Caenorhabditis elegans dph-1, 2-(3-amino-3-carboxypropyl)histidine synthase subunit 1

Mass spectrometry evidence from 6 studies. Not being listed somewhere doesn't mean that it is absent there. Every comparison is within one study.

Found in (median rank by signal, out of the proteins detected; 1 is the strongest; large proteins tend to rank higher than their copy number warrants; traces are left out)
- whole body	#3100 of 5100 (5 studies, 2500 to 3300)
- L4 larva	#3400 of 6000 (1 study)
- whole organism	#3300 of 5300 (1 study)